# Chlamydomonas reinhardtii CHLRE_17g703850v5 Uncharacterized protein

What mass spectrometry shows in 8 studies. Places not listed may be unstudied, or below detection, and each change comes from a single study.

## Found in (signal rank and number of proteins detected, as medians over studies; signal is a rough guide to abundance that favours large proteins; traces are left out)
- cultured cells: no. 1900 of 4400 (6 studies, 1400 to 3600)

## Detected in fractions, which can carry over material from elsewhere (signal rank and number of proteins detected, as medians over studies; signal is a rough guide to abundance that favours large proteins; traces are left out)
- cilia: no. 80 of 1100 (1 study)
- cultured cells, cilia: no. 110 of 820 (1 study)